Bromodomain adjacent to zinc finger domain 1B (BAZ1B) in Chlorocebus sabaeus [A0A0D9RZZ5]

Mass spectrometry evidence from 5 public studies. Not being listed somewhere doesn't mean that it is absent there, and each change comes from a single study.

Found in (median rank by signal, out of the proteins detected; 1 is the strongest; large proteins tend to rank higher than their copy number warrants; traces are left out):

- Vero E6 cells [#270 of 5100 (2 studies, 180 to 370)]
- COS-7 cells [#680 of 7900 (1 study)]
- Vero E6 cells (Chlorocebus sabaeus with Severe acute respiratory syndrome coronavirus 2) [#600 of 4300 (4 studies, 240 to 880)]